**astE – Succinylglutamate desuccinylase, Pseudomonas putida**

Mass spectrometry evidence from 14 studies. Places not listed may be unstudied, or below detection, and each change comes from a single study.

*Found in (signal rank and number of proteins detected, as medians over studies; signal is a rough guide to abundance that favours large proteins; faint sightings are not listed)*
* cultured cells [no. 920 of 2000 (14 studies, middle half 690 to 1100)]

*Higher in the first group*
* 24 h vs 8 h in deepwell plates — Pseudomonas putida KT2440 engineered strain 2595 — 1.7-fold (n=3)
* 48 h vs 8 h in deepwell plates — Pseudomonas putida KT2440 engineered strain 2595 — 1.9-fold (n=3)
* 24 h vs 8 h in tubes — Pseudomonas putida KT2440 engineered strain 2595 — 1.6-fold (n=3)
* 48 h vs 8 h in tubes — Pseudomonas putida KT2440 engineered strain 2595 — 2.1-fold (n=3)

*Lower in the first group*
* isoprenol vs no isoprenol — Pseudomonas putida KT2440 strain HGL0638 cultured in M9 glucose medium — 3.4-fold (n=3)
* isoprenol vs no isoprenol — Pseudomonas putida KT2440 strain HGL0640 cultured in M9 glucose medium — 2.2-fold (n=3)